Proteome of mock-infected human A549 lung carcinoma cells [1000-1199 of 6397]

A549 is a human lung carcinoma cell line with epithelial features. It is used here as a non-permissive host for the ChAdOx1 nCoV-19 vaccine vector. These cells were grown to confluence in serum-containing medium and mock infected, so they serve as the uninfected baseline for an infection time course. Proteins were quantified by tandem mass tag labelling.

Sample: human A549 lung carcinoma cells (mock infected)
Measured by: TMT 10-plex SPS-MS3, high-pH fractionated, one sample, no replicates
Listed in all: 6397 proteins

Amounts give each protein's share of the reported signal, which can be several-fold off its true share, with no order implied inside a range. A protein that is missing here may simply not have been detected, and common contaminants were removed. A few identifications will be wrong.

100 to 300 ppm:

ABCC3
ABCD3
ADAM10
AGFG1
AHCTF1
AKAP1
AKT2
ALDH9A1
ANKLE2
ANLN
AP1M1
ARID1A
ARIH1
ATAD3A
ATP1B1
ATP6V1E1
BAZ1A
BYSL
CARMIL1
CAV1
CCDC86
CDC27
CEP170
CHAMP1
CHD1
CHD1L
CLINT1
CLPTM1
COLGALT1
COPS2
COPS3
COPS4
COPS5
CPD
CPSF1
DAP3
DENND4C
DERA
DHX37
DLAT
DLGAP5
DLST
DNAJB4
DNAJC2
ECHS1
EDF1
EFL1
EHBP1L1
EHD4
EIF2B1
EIF2B3
EIF3G
EIF4H
EPS15
EPS8L2
ERCC6L
ERLIN2
ESD
EWSR1
EXOC5
EXOC7
FAF2
FKBP5
FLOT2
FXR2
GOLGA2
GPKOW
GRHPR
GTF3C4
HDAC1
HERC4
HGS
HK1
HM13
HNRNPF
HPRT1
HSD17B12
HSPA14
HTATIP2
INPPL1
ITGA3
ITSN2
KDM1A
KHDRBS1
KIFC3
LACTB2
LARP4
LMNB2
MACROH2A1
MAPK1
MAT2B
MCCC2
MCMBP
MCTS1
MED12
MGST1
MRPL12
MRPS27
MTA2
NAA50
NBN
NDUFA9
NHLRC2
NNT
NOL9
NOP14
NUDT21
NUP107
NUP188
NXF1
OAS3
OGA
OGT
P4HA1
PALS2
PCYOX1
PDXK
PFDN2
PFDN6
PFKM
POLR2B
POLRMT
PPME1
PPP1R10
PRDX3
PRPF19
PRPF3
PRRC2A
PSMD14
PTPN1
PTPN11
PTPN12
RAB5C
RAB6A
RABGGTA
RAC1
RBBP6
RBM10
RBM17
RFC5
RIC8A
ROCK1
RPL19
RPL22
RPL35
RPL35A
RPL36
RPS23
RPS28
RTF1
RUFY1
SAMM50
SAR1A
SARS2
SBDS
SCFD1
SETD3
SF3A3
SGTA
SH3PXD2B
SIN3A
SLC4A2
SMG1
SNRPD3
SNW1
SNX2
SORD
SPATS2
SQSTM1
SRSF9
SSBP1
STXBP3
SUPV3L1
SYNE2
TATDN1
THOC1
TIMM44
TLN2
TMED10
TNPO3
TOR1AIP1
TPM4
TRMT1L
TRMT6
TRRAP
UBE2L3
UFD1
UFL1
USP47
VAC14
VPS26A
VPS4A
VWA8
WDR12
WDR75
YME1L1
YTHDC2
ZC3H11A
ZPR1
ZZEF1